Title: Equus caballus membrane protein, palmitoylated 1, 55kDa (MPP1)

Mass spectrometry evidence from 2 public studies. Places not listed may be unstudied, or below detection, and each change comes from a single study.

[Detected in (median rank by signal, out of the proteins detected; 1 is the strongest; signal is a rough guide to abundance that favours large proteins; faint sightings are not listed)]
- left ventricle | #1400 of 4500 (1 study)
- left atrium | #1400 of 4500 (1 study)
- right ventricle | #1500 of 4600 (1 study)
- right atrium | #1600 of 4800 (1 study)
- common digital extensor tendon | #2400 of 3800 (1 study)
- superficial digital flexor tendon | #2600 of 4600 (1 study)
- deep digital flexor tendon | #2500 of 3900 (1 study)